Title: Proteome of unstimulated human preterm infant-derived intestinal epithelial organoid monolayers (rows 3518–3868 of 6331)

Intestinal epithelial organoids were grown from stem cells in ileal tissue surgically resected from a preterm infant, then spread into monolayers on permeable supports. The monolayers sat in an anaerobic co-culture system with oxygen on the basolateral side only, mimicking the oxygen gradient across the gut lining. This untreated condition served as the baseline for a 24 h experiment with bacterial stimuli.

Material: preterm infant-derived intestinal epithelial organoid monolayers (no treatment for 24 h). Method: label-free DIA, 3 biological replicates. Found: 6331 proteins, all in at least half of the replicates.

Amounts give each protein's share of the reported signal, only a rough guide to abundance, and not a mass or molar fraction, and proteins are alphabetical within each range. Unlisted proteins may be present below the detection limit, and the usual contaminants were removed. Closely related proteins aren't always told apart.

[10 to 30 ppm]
ABAT (4-aminobutyrate aminotransferase, mitochondrial) [P80404]; ABCD1 (ATP-binding cassette sub-family D member 1) [P33897]; ABLIM1 (Actin-binding LIM protein 1) [O14639]; ABO (Histo-blood group ABO system transferase) [P16442]; ACAD8 (Isobutyryl-CoA dehydrogenase, mitochondrial) [Q9UKU7]; ADGRE5 (Adhesion G protein-coupled receptor E5) [P48960]; ADK (Adenosine kinase) [P55263]; ADO (2-aminoethanethiol dioxygenase) [Q96SZ5]; AGA (N(4)-(beta-N-acetylglucosaminyl)-L-asparaginase) [P20933]; AGO1 (Protein argonaute-1) [Q9UL18]; AGO2 (Protein argonaute-2) [Q9UKV8]; AKAP1 (A-kinase anchor protein 1, mitochondrial) [Q92667]; AMFR (E3 ubiquitin-protein ligase AMFR) [Q9UKV5]; APAF1 (Apoptotic protease-activating factor 1) [O14727]; APC (Adenomatous polyposis coli protein) [P25054]; APP (Amyloid-beta precursor protein) [P05067]; ARHGAP5 (Rho GTPase-activating protein 5) [Q13017]; ARID1A (AT-rich interactive domain-containing protein 1A) [O14497]; ARL2 (ADP-ribosylation factor-like protein 2) [P36404]; ARMH3 (Armadillo-like helical domain-containing protein 3) [Q5T2E6]; ASAP2 (Arf-GAP with SH3 domain, ANK repeat and PH domain-containing protein 2) [O43150]; ASCC2 (Activating signal cointegrator 1 complex subunit 2) [Q9H1I8]; ASCC3 (Activating signal cointegrator 1 complex subunit 3) [Q8N3C0]; ASMTL (Probable bifunctional dTTP/UTP pyrophosphatase/methyltransferase protein) [O95671]; ASNS (Asparagine synthetase [glutamine-hydrolyzing]) [P08243]; ATG12 (Ubiquitin-like protein ATG12) [O94817]; ATG16L1 (Autophagy-related protein 16-1) [Q676U5]; ATG9A (Autophagy-related protein 9A) [Q7Z3C6].
ATOX1 (Copper transport protein ATOX1) [O00244]; ATP11A (Phospholipid-transporting ATPase IH) [P98196]; ATP6V0A2 (V-type proton ATPase 116 kDa subunit a 2) [Q9Y487]; AZGP1 (Zinc-alpha-2-glycoprotein) [P25311]; BCAM (Basal cell adhesion molecule) [P50895]; BCL2L1 (Bcl-2-like protein 1) [Q07817]; BCL2L15 (Bcl-2-like protein 15) [Q5TBC7]; BIN3 (Bridging integrator 3) [Q9NQY0]; BLOC1S3 (Biogenesis of lysosome-related organelles complex 1 subunit 3) [Q6QNY0]; BNIP3 (BCL2/adenovirus E1B 19 kDa protein-interacting protein 3) [Q12983]; BRCC3 (Lys-63-specific deubiquitinase BRCC36) [P46736]; BTD (Biotinidase) [P43251]; BTN2A1 (Butyrophilin subfamily 2 member A1) [Q7KYR7]; BTNL3 (Butyrophilin-like protein 3) [Q6UXE8]; C19orf53 (Leydig cell tumor 10 kDa protein homolog) [Q9UNZ5]; C1GALT1C1 (C1GALT1-specific chaperone 1) [Q96EU7]; CAMSAP3 (Calmodulin-regulated spectrin-associated protein 3) [Q9P1Y5]; CASP10 (Caspase-10) [Q92851]; CBX1 (Chromobox protein homolog 1) [P83916]; CCDC127 (Coiled-coil domain-containing protein 127) [Q96BQ5]; CCDC18 (Coiled-coil domain-containing protein 18) [Q5T9S5]; CCDC22 (Coiled-coil domain-containing protein 22) [O60826]; CCDC25 (Coiled-coil domain-containing protein 25) [Q86WR0]; CCDC88C (Protein Daple) [Q9P219]; CCDC9 (Coiled-coil domain-containing protein 9) [Q9Y3X0]; CCL20 (C-C motif chemokine 20) [P78556]; CDC42BPG (Serine/threonine-protein kinase MRCK gamma) [Q6DT37]; CEP170B (Centrosomal protein of 170 kDa protein B) [Q9Y4F5].
CEP44 (Centrosomal protein of 44 kDa) [Q9C0F1]; CHERP (Calcium homeostasis endoplasmic reticulum protein) [Q8IWX8]; CHKB (Choline/ethanolamine kinase) [Q9Y259]; CHMP3 (Charged multivesicular body protein 3) [Q9Y3E7]; CHN2 (Beta-chimaerin) [P52757]; CHST5 (Carbohydrate sulfotransferase 5) [Q9GZS9]; CHUK (Inhibitor of nuclear factor kappa-B kinase subunit alpha) [O15111]; CLN5 (Bis(monoacylglycero)phosphate synthase CLN5) [O75503]; CLN6 (Ceroid-lipofuscinosis neuronal protein 6) [Q9NWW5]; CLPX (ATP-dependent clpX-like chaperone, mitochondrial) [O76031]; CLUH (Clustered mitochondria protein homolog) [O75153]; CNOT2 (CCR4-NOT transcription complex subunit 2) [Q9NZN8]; CNOT6L/CNOT6 (CCR4-NOT transcription complex subunit 6-like) [Q96LI5]; COA6 (Cytochrome c oxidase assembly factor 6 homolog) [Q5JTJ3]; COMMD2 (COMM domain-containing protein 2) [Q86X83]; COQ8A (Atypical kinase COQ8A, mitochondrial) [Q8NI60]; CPSF1 (Cleavage and polyadenylation specificity factor subunit 1) [Q10570]; CPSF2 (Cleavage and polyadenylation specificity factor subunit 2) [Q9P2I0]; CRB3 (Protein crumbs homolog 3) [Q9BUF7]; CRYM (Ketimine reductase mu-crystallin) [Q14894]; CTDNEP1 (CTD nuclear envelope phosphatase 1) [O95476]; CTTNBP2NL (CTTNBP2 N-terminal-like protein) [Q9P2B4]; CXCL16 (C-X-C motif chemokine 16) [Q9H2A7]; CYP1A1 (Cytochrome P450 1A1) [P04798]; CYP3A5 (Cytochrome P450 3A5) [P20815]; DAPK3 (Death-associated protein kinase 3) [O43293]; DCPS (m7GpppX diphosphatase) [Q96C86]; DDX21 (Nucleolar RNA helicase 2) [Q9NR30].
DDX3Y (ATP-dependent RNA helicase DDX3Y) [O15523]; DDX60 (Probable ATP-dependent RNA helicase DDX60) [Q8IY21]; DENND10 (DENN domain-containing protein 10) [Q8TCE6]; DENND2D (DENN domain-containing protein 2D) [Q9H6A0]; DHX16 (Pre-mRNA-splicing factor ATP-dependent RNA helicase DHX16) [O60231]; DHX32 (Putative pre-mRNA-splicing factor ATP-dependent RNA helicase DHX32) [Q7L7V1]; DNA2 (DNA replication ATP-dependent helicase/nuclease DNA2) [P51530]; DNAJC2 (DnaJ homolog subfamily C member 2) [Q99543]; DOCK1 (Dedicator of cytokinesis protein 1) [Q14185]; DPCD (Protein DPCD) [Q9BVM2]; DRAP1 (Dr1-associated corepressor) [Q14919]; EEFSEC (Selenocysteine-specific elongation factor) [P57772]; EFNB2 (Ephrin-B2) [P52799]; EIF1B/EIF1 (Eukaryotic translation initiation factor 1b) [O60739]; EIF2B2 (Translation initiation factor eIF2B subunit beta) [P49770]; ELP1 (Elongator complex protein 1) [O95163]; ENAH (Protein enabled homolog) [Q8N8S7]; ENDOG (Endonuclease G, mitochondrial) [Q14249]; EPB41L4B (Band 4.1-like protein 4B) [Q9H329]; ERBB3 (Receptor tyrosine-protein kinase erbB-3) [P21860]; ERI1 (3'-5' exoribonuclease 1) [Q8IV48]; EXOSC6 (Exosome complex component MTR3) [Q5RKV6]; FADS6 (Fatty acid desaturase 6) [Q8N9I5]; FAM234A (Protein FAM234A) [Q9H0X4]; FAM83E (Protein FAM83E) [Q2M2I3]; FAM98C (Protein FAM98C) [Q17RN3]; FASTKD5 (FAST kinase domain-containing protein 5, mitochondrial) [Q7L8L6]; FBXO30 (F-box only protein 30) [Q8TB52].
FBXO7 (F-box only protein 7) [Q9Y3I1]; FCHSD1 (F-BAR and double SH3 domains protein 1) [Q86WN1]; FERMT1 (Fermitin family homolog 1) [Q9BQL6]; FHIP2A (FHF complex subunit HOOK interacting protein 2A) [Q5W0V3]; FLAD1 (FAD synthase) [Q8NFF5]; FN3KRP (Ketosamine-3-kinase) [Q9HA64]; FNTB (Protein farnesyltransferase subunit beta) [P49356]; FRMD8 (FERM domain-containing protein 8) [Q9BZ67]; FUNDC2 (FUN14 domain-containing protein 2) [Q9BWH2]; FUOM (Fucose mutarotase) [A2VDF0]; GABARAPL2 (Gamma-aminobutyric acid receptor-associated protein-like 2) [P60520]; GALNT5 (Polypeptide N-acetylgalactosaminyltransferase 5) [Q7Z7M9]; GATA6 (Transcription factor GATA-6) [Q92908]; GDPD1 (Lysophospholipase D GDPD1) [Q8N9F7]; GGT7 (Glutathione hydrolase 7) [Q9UJ14]; GIT1 (ARF GTPase-activating protein GIT1) [Q9Y2X7]; GLB1L2 (Beta-galactosidase-1-like protein 2) [Q8IW92]; GOLIM4 (Golgi integral membrane protein 4) [O00461]; GOSR2 (Golgi SNAP receptor complex member 2) [O14653]; GSTM2 (Glutathione S-transferase Mu 2) [P28161]; GULP1 (PTB domain-containing engulfment adapter protein 1) [Q9UBP9]; HAAO (3-hydroxyanthranilate 3,4-dioxygenase) [P46952]; HBS1L (HBS1-like protein) [Q9Y450]; HDAC3 (Histone deacetylase 3) [O15379]; HDGFL2 (Hepatoma-derived growth factor-related protein 2) [Q7Z4V5]; HINT3 (Adenosine 5'-monophosphoramidase HINT3) [Q9NQE9]; HMBS (Porphobilinogen deaminase) [P08397]; HOOK2 (Protein Hook homolog 2) [Q96ED9].
HSPA14 (Heat shock 70 kDa protein 14) [Q0VDF9]; HYI (Putative hydroxypyruvate isomerase) [Q5T013]; ICMT (Protein-S-isoprenylcysteine O-methyltransferase) [O60725]; IGSF8 (Immunoglobulin superfamily member 8) [Q969P0]; INPP4B (Inositol polyphosphate 4-phosphatase type II) [O15327]; ITCH (E3 ubiquitin-protein ligase Itchy homolog) [Q96J02]; ITFG1 (T-cell immunomodulatory protein) [Q8TB96]; KCMF1 (E3 ubiquitin-protein ligase KCMF1) [Q9P0J7]; KIF16B (Kinesin-like protein KIF16B) [Q96L93]; KIF4A (Chromosome-associated kinesin KIF4A) [O95239]; LAS1L (Ribosomal biogenesis protein LAS1L) [Q9Y4W2]; LGALS9 (Galectin-9) [O00182]; LGALSL (Galectin-related protein) [Q3ZCW2]; LIMS1 (LIM and senescent cell antigen-like-containing domain protein 1) [P48059]; LMF2 (Lipase maturation factor 2) [Q9BU23]; LRATD2 (Protein LRATD2) [Q96KN1]; LRCH4 (Leucine-rich repeat and calponin homology domain-containing protein 4) [O75427]; LRRC19 (Leucine-rich repeat-containing protein 19) [Q9H756]; LRRC40 (Leucine-rich repeat-containing protein 40) [Q9H9A6]; LRSAM1 (E3 ubiquitin-protein ligase LRSAM1) [Q6UWE0]; LYAR (Cell growth-regulating nucleolar protein) [Q9NX58]; LYSMD3 (LysM and putative peptidoglycan-binding domain-containing protein 3) [Q7Z3D4]; MAD1L1 (Mitotic spindle assembly checkpoint protein MAD1) [Q9Y6D9]; MAGED4 (Melanoma-associated antigen D4) [Q96JG8]; MAN1B1 (Endoplasmic reticulum mannosyl-oligosaccharide 1,2-alpha-mannosidase) [Q9UKM7]; MAPK14 (Mitogen-activated protein kinase 14) [Q16539]; MAPK8 (Mitogen-activated protein kinase 8) [P45983]; MARS2 (Methionine--tRNA ligase, mitochondrial) [Q96GW9].
MCEE (Methylmalonyl-CoA epimerase, mitochondrial) [Q96PE7]; METTL26 (Methyltransferase-like 26) [Q96S19]; MFAP1 (Microfibrillar-associated protein 1) [P55081]; MIA3 (Transport and Golgi organization protein 1 homolog) [Q5JRA6]; MICAL3 ([F-actin]-monooxygenase MICAL3) [Q7RTP6]; MMAA (Methylmalonic aciduria type A protein, mitochondrial) [Q8IVH4]; MMP15 (Matrix metalloproteinase-15) [P51511]; MPZL2 (Myelin protein zero-like protein 2) [O60487]; MRPL14 (Large ribosomal subunit protein uL14m) [Q6P1L8]; MRPL34 (Large ribosomal subunit protein bL34m) [Q9BQ48]; MRPS11 (Small ribosomal subunit protein uS11m) [P82912]; MT-ATP8 (ATP synthase F(0) complex subunit 8) [P03928]; MT-CO3 (Cytochrome c oxidase subunit 3) [P00414]; MTFR1L (Mitochondrial fission regulator 1-like) [Q9H019]; MTHFS (5-formyltetrahydrofolate cyclo-ligase) [P49914]; MTIF3 (Translation initiation factor IF-3, mitochondrial) [Q9H2K0]; MTM1 (Myotubularin) [Q13496]; MYEF2 (Myelin expression factor 2) [Q9P2K5]; MYORG (Myogenesis-regulating glycosidase) [Q6NSJ0]; MYZAP (Myocardial zonula adherens protein) [P0CAP1]; NAA25 (N-alpha-acetyltransferase 25, NatB auxiliary subunit) [Q14CX7]; NADK2 (NAD kinase 2, mitochondrial) [Q4G0N4]; NAT10 (RNA cytidine acetyltransferase) [Q9H0A0]; NBEAL1 (Neurobeachin-like protein 1) [Q6ZS30]; NCK1 (SH2/SH3 adapter protein NCK1) [P16333]; NCKIPSD (NCK-interacting protein with SH3 domain) [Q9NZQ3]; NDUFAF4 (NADH dehydrogenase [ubiquinone] 1 alpha subcomplex assembly factor 4) [Q9P032]; NDUFB1 (NADH dehydrogenase [ubiquinone] 1 beta subcomplex subunit 1) [O75438].
NEDD4L (E3 ubiquitin-protein ligase NEDD4-like) [Q96PU5]; NELFE (Negative elongation factor E) [P18615]; NGEF (Ephexin-1) [Q8N5V2]; NIBAN3 (Protein Niban 3) [Q86XR2]; NMI (N-myc-interactor) [Q13287]; NUDT14 (Uridine diphosphate glucose pyrophosphatase NUDT14) [O95848]; NUDT2 (Bis(5'-nucleosyl)-tetraphosphatase [asymmetrical]) [P50583]; NUP37 (Nucleoporin Nup37) [Q8NFH4]; OCRL (Inositol polyphosphate 5-phosphatase OCRL) [Q01968]; OGT (UDP-N-acetylglucosamine--peptide N-acetylglucosaminyltransferase 110 kDa subunit) [O15294]; OSBPL10 (Oxysterol-binding protein-related protein 10) [Q9BXB5]; PACSIN3 (Protein kinase C and casein kinase substrate in neurons protein 3) [Q9UKS6]; PAPOLA (Poly(A) polymerase alpha) [P51003]; PARP14 (Protein mono-ADP-ribosyltransferase PARP14) [Q460N5]; PAWR (PRKC apoptosis WT1 regulator protein) [Q96IZ0]; PCSK5 (Proprotein convertase subtilisin/kexin type 5) [Q92824]; PDE6D (Retinal rod rhodopsin-sensitive cGMP 3',5'-cyclic phosphodiesterase subunit delta) [O43924]; PELO (Protein pelota homolog) [Q9BRX2]; PELP1 (Proline-, glutamic acid- and leucine-rich protein 1) [Q8IZL8]; PEX1 (Peroxisomal ATPase PEX1) [O43933]; PEX6 (Peroxisomal ATPase PEX6) [Q13608]; PGK2 (Phosphoglycerate kinase 2) [P07205]; PI4KA (Phosphatidylinositol 4-kinase alpha) [P42356]; PIK3AP1 (Phosphoinositide 3-kinase adapter protein 1) [Q6ZUJ8]; PKP4 (Plakophilin-4) [Q99569]; PLEK2 (Pleckstrin-2) [Q9NYT0]; PLEKHF2 (Pleckstrin homology domain-containing family F member 2) [Q9H8W4]; PLPP1 (Phospholipid phosphatase 1) [O14494].
PLPP3 (Phospholipid phosphatase 3) [O14495]; PNPLA2 (Patatin-like phospholipase domain-containing protein 2) [Q96AD5]; POLR2G (DNA-directed RNA polymerase II subunit RPB7) [P62487]; PPFIA1 (Liprin-alpha-1) [Q13136]; PPIL4 (Peptidyl-prolyl cis-trans isomerase-like 4) [Q8WUA2]; PPP1R16A (Protein phosphatase 1 regulatory subunit 16A) [Q96I34]; PPP1R8 (Nuclear inhibitor of protein phosphatase 1) [Q12972]; PPP2R5C (Serine/threonine-protein phosphatase 2A 56 kDa regulatory subunit gamma isoform) [Q13362]; PPP4R3A (Serine/threonine-protein phosphatase 4 regulatory subunit 3A) [Q6IN85]; PPP6R2 (Serine/threonine-protein phosphatase 6 regulatory subunit 2) [O75170]; PRAF2 (PRA1 family protein 2) [O60831]; PRKAB2 (5'-AMP-activated protein kinase subunit beta-2) [O43741]; PRPF3 (U4/U6 small nuclear ribonucleoprotein Prp3) [O43395]; PTPN23 (Tyrosine-protein phosphatase non-receptor type 23) [Q9H3S7]; PTPRA (Receptor-type tyrosine-protein phosphatase alpha) [P18433]; PTPRD (Receptor-type tyrosine-protein phosphatase delta) [P23468]; PVR (Poliovirus receptor) [P15151]; QRSL1 (Glutamyl-tRNA(Gln) amidotransferase subunit A, mitochondrial) [Q9H0R6]; RAB13 (Ras-related protein Rab-13) [P51153]; RABGEF1 (Rab5 GDP/GTP exchange factor) [Q9UJ41]; RBM17 (Splicing factor 45) [Q96I25]; RBM22 (Pre-mRNA-splicing factor RBM22) [Q9NW64]; RBPMS (RNA-binding protein with multiple splicing) [Q93062]; REN (Renin) [P00797]; REPS1 (RalBP1-associated Eps domain-containing protein 1) [Q96D71]; RIMOC1 (RAB7A-interacting MON1-CCZ1 complex subunit 1) [A6NDU8]; RNF123 (E3 ubiquitin-protein ligase RNF123) [Q5XPI4]; RNF186 (E3 ubiquitin-protein ligase RNF186) [Q9NXI6].
RNF213 (E3 ubiquitin-protein ligase RNF213) [Q63HN8]; RPA3 (Replication protein A 14 kDa subunit) [P35244]; RSPO1 (R-spondin-1) [Q2MKA7]; RSPRY1 (RING finger and SPRY domain-containing protein 1) [Q96DX4]; SBF1 (Myotubularin-related protein 5) [O95248]; SCAF4 (SR-related and CTD-associated factor 4) [O95104]; SCFD2 (Sec1 family domain-containing protein 2) [Q8WU76]; SDC4 (Syndecan-4) [P31431]; SDR39U1 (Epimerase family protein SDR39U1) [Q9NRG7]; SEH1L (Nucleoporin SEH1) [Q96EE3]; SELENOK (Selenoprotein K) [Q9Y6D0]; SEPSECS (O-phosphoseryl-tRNA(Sec) selenium transferase) [Q9HD40]; SERINC1 (Serine incorporator 1) [Q9NRX5]; SGSH (N-sulphoglucosamine sulphohydrolase) [P51688]; SH2D3A (SH2 domain-containing protein 3A) [Q9BRG2]; SH3YL1 (SH3 domain-containing YSC84-like protein 1) [Q96HL8]; SHFL (Shiftless antiviral inhibitor of ribosomal frameshifting protein) [Q9NUL5]; SHOC2 (Leucine-rich repeat protein SHOC-2) [Q9UQ13]; SIRT5 (NAD-dependent protein deacylase sirtuin-5, mitochondrial) [Q9NXA8]; SLAIN2 (SLAIN motif-containing protein 2) [Q9P270]; SLC25A17 (Peroxisomal membrane protein PMP34) [O43808]; SLC26A6 (Solute carrier family 26 member 6) [Q9BXS9]; SLC27A1 (Long-chain fatty acid transport protein 1) [Q6PCB7]; SLC35B3 (Adenosine 3'-phospho 5'-phosphosulfate transporter 2) [Q9H1N7]; SMARCD2 (SWI/SNF-related matrix-associated actin-dependent regulator of chromatin subfamily D member 2) [Q92925]; SMPD4 (Sphingomyelin phosphodiesterase 4) [Q9NXE4]; SNRPC (U1 small nuclear ribonucleoprotein C) [P09234]; SOCS6 (Suppressor of cytokine signaling 6) [O14544].
SOWAHC (Ankyrin repeat domain-containing protein SOWAHC) [Q53LP3]; SQSTM1 (Sequestosome-1) [Q13501]; SRP19 (Signal recognition particle 19 kDa protein) [P09132]; STRN3 (Striatin-3) [Q13033]; STX16 (Syntaxin-16) [O14662]; STX18 (Syntaxin-18) [Q9P2W9]; STX3 (Syntaxin-3) [Q13277]; STX8 (Syntaxin-8) [Q9UNK0]; STXBP1 (Syntaxin-binding protein 1) [P61764]; SULT2A1 (Sulfotransferase 2A1) [Q06520]; SUMO2 (Small ubiquitin-related modifier 2) [P61956]; SUOX (Sulfite oxidase, mitochondrial) [P51687]; SUPT5H (Transcription elongation factor SPT5) [O00267]; SYMPK (Symplekin) [Q92797]; SYTL4 (Synaptotagmin-like protein 4) [Q96C24]; TACC2 (Transforming acidic coiled-coil-containing protein 2) [O95359]; TBCB (Tubulin-folding cofactor B) [Q99426]; TFF2 (Trefoil factor 2) [Q03403]; THOC1 (THO complex subunit 1) [Q96FV9]; THYN1 (Thymocyte nuclear protein 1) [Q9P016]; TIMM13 (Mitochondrial import inner membrane translocase subunit Tim13) [Q9Y5L4]; TJAP1 (Tight junction-associated protein 1) [Q5JTD0]; TLCD2 (TLC domain-containing protein 2) [A6NGC4]; TLCD4 (TLC domain-containing protein 4) [Q96MV1]; TLE3 (Transducin-like enhancer protein 3) [Q04726]; TMEM164 (Transmembrane protein 164) [Q5U3C3]; TMEM208 (Transmembrane protein 208) [Q9BTX3]; TMEM62 (Transmembrane protein 62) [Q0P6H9].
TMEM63B (Mechanosensitive cation channel TMEM63B) [Q5T3F8]; TMLHE (Trimethyllysine dioxygenase, mitochondrial) [Q9NVH6]; TMPPE (Transmembrane protein with metallophosphoesterase domain) [Q6ZT21]; TMPRSS4 (Transmembrane protease serine 4) [Q9NRS4]; TMX3 (Protein disulfide-isomerase TMX3) [Q96JJ7]; TNFRSF10B (Tumor necrosis factor receptor superfamily member 10B) [O14763]; TOR2A (Torsin-2A) [Q5JU69]; TRADD (Tumor necrosis factor receptor type 1-associated DEATH domain protein) [Q15628]; TRAF6 (TNF receptor-associated factor 6) [Q9Y4K3]; TRAPPC5 (Trafficking protein particle complex subunit 5) [Q8IUR0]; TRAPPC9 (Trafficking protein particle complex subunit 9) [Q96Q05]; TRIP13 (Pachytene checkpoint protein 2 homolog) [Q15645]; TRIP6 (Thyroid receptor-interacting protein 6) [Q15654]; TXNDC9 (Thioredoxin domain-containing protein 9) [O14530]; TXNIP (Thioredoxin-interacting protein) [Q9H3M7]; TXNL4A (Thioredoxin-like protein 4A) [P83876]; TXNRD2 (Thioredoxin reductase 2, mitochondrial) [Q9NNW7]; TYMP (Thymidine phosphorylase) [P19971]; UBE2G1 (Ubiquitin-conjugating enzyme E2 G1) [P62253]; UBE2J1 (Ubiquitin-conjugating enzyme E2 J1) [Q9Y385]; UBTF (Nucleolar transcription factor 1) [P17480]; USE1 (Vesicle transport protein USE1) [Q9NZ43]; USP4 (Ubiquitin carboxyl-terminal hydrolase 4) [Q13107]; USP8 (Ubiquitin carboxyl-terminal hydrolase 8) [P40818]; VANGL1 (Vang-like protein 1) [Q8TAA9]; VCPIP1 (Deubiquitinating protein VCPIP1) [Q96JH7]; VPS13A (Intermembrane lipid transfer protein VPS13A) [Q96RL7]; VPS26B (Vacuolar protein sorting-associated protein 26B) [Q4G0F5].
VPS33A (Vacuolar protein sorting-associated protein 33A) [Q96AX1]; VPS45 (Vacuolar protein sorting-associated protein 45) [Q9NRW7]; VRK3 (Serine/threonine-protein kinase VRK3) [Q8IV63]; WARS2 (Tryptophan--tRNA ligase, mitochondrial) [Q9UGM6]; WASH3P/WASH2P (Putative WAS protein family homolog 3) [C4AMC7]; WASHC2A/WASHC2C (WASH complex subunit 2A) [Q641Q2]; WDR45B (WD repeat domain phosphoinositide-interacting protein 3) [Q5MNZ6]; WDR48 (WD repeat-containing protein 48) [Q8TAF3]; WDR82 (WD repeat-containing protein 82) [Q6UXN9]; XPO4 (Exportin-4) [Q9C0E2]; ZBTB7B (Zinc finger and BTB domain-containing protein 7B) [O15156]; ZCCHC8 (Zinc finger CCHC domain-containing protein 8) [Q6NZY4]; ZFYVE19 (Abscission/NoCut checkpoint regulator) [Q96K21]; ZNRD2 (Protein ZNRD2) [O60232]; ZPR1 (Zinc finger protein ZPR1) [O75312].